# iscS-II – cysteine desulfurase, Pseudomonas putida

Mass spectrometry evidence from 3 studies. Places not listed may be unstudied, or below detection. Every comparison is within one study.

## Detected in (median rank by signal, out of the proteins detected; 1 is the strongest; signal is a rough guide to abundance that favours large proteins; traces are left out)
* cultured cells; no. 1600 of 2600 (3 studies, 740 to 2500)

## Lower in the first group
* engineered Pseudomonas putida KT2440 strain grown in M9 minimal medium | p-coumarate added to D-alanine and L-malate vs D-alanine and L-malate alone | 4.8× (n=3)
* Pseudomonas putida KT2440 cells | 0.5 uM PQQ vs DMSO, start-phase culture | 2.8× (n=4)
* Pseudomonas putida KT2440 cells | 50 uM PQQ vs DMSO, start-phase culture | 2.9× (n=4)